**Dmel\CG13722 – Uncharacterized protein, Drosophila melanogaster**

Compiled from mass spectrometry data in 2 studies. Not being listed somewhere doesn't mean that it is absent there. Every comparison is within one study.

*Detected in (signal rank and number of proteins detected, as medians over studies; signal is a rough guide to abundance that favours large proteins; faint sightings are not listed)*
  head [rank 880 of 5300 (1 study)]

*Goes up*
  whole third instar Drosophila melanogaster larvae; POLγ exonuclease-deficient mtDNA mutator vs tamas wild-type control: 1.8-fold (n=4)

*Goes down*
  whole third instar Drosophila melanogaster larvae; heterozygous atg2 mutation vs mtDNA mutator alone: 2.1-fold (n=4)